Proteome of a pcoI deletion mutant versus wild-type Pseudomonas fluorescens 2P24

PcoI is the LuxI-type synthase that makes the N-acylhomoserine lactone signals of the PcoR/PcoI quorum-sensing system in Pseudomonas fluorescens 2P24. Without PcoI the cells cannot produce these signals, so genes that depend on quorum sensing should lose activation. The mutant and wild type were grown in King's B broth to early stationary phase and compared by label-free proteomics.

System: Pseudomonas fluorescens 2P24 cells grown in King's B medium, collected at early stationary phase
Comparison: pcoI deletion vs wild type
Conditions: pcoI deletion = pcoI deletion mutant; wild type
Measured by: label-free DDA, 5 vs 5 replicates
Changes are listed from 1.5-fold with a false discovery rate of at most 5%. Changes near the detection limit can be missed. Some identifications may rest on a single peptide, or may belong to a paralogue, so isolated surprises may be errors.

Of 2196 proteins compared, 8 were higher and 20 lower in “pcoI deletion” than in “wild type”.

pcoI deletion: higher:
2735119187 – Genome1_05440 putative serine protein kinase PrkA	7.3x
2735117059 – Genome1_03312 Acetyltransferase (GNAT) family protein	5.3x
2735117055 – Genome1_03308 xylulose-5-phosphate/fructose-6-phosphate phosphoketolase	5x
2735117052 – Genome1_03305 heat shock protein Hsp20	4.7x
2735116538 – Genome1_02791 iron complex outermembrane recepter protein	4.5x
2735116449 – Genome1_02702 dissimilatory nitrite reductase (NO-forming) cytochrome cd1 type apoprotein	3.4x
2735117054 – Genome1_03307 universal stress protein E	3.2x
2735117789 – Genome1_04042 outer-membrane receptor for ferric coprogen and ferric-rhodotorulic acid	1.9x

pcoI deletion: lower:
2735115365 – Genome1_01618 flagellin	46x
2735114264 – Genome1_00516 Protein of unknown function (DUF2846)	33x
2735114008 – Genome1_00260 outer membrane protein adhesin transport system	13x
2735113969 – Genome1_00221 hypothetical protein	12x
2735116788 – Genome1_03041 acetyl-CoA synthetase	2.7x

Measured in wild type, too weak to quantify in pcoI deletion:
2735117379 – Genome1_03632 FAD binding domain-containing protein	4/5 replicates
2735117364 – Genome1_03617 Nucleoside-diphosphate-sugar epimerase	5/5 replicates
2735117395 – Genome1_03648 trans-AT polyketide synthase acyltransferase and oxidoreductase domain-containing protein	5/5 replicates
2735117398 – Genome1_03651 polyketide synthase PksL	4/5 replicates
2735117365 – Genome1_03618 crotonobetaine/carnitine-CoA ligase	5/5 replicates
2735117383 – Genome1_03636 hydroxymethylglutaryl-CoA synthase	5/5 replicates
2735117380 – Genome1_03633 polyketide biosynthesis enoyl-CoA hydratase PksI	5/5 replicates
2735116130 – Genome1_02383 two-component system chemotaxis family sensor kinase CheA	5/5 replicates
2735115635 – Genome1_01888 xdhB xanthine dehydrogenase molybdenum binding subunit apoprotein	4/5 replicates
2735116133 – Genome1_02386 methyl-accepting chemotaxis protein	5/5 replicates
2735117385 – Genome1_03638 polyketide biosynthesis acyl carrier protein	5/5 replicates
2735117374 – Genome1_03627 Cytochrome P450	5/5 replicates
2735116938 – Genome1_03191 Uncharacterized protein YjbI contains pentapeptide repeats	4/5 replicates
2735117546 – Genome1_03799 type II/III secretion system short domain-containing protein	4/5 replicates
2735117378 – Genome1_03631 2-polyprenyl-6-methoxyphenol hydroxylase	4/5 replicates

Many enzymes from the mupirocin biosynthetic cluster were not detected in the mutant, including a trans-AT polyketide synthase acyltransferase, PksL, an HMG-CoA synthase, an acyl carrier protein and a cytochrome P450. The NO-forming nitrite reductase of denitrification is higher. Flagellin falls about 46-fold, and a chemotaxis sensor kinase and a methyl-accepting chemotaxis protein were not detected in the mutant.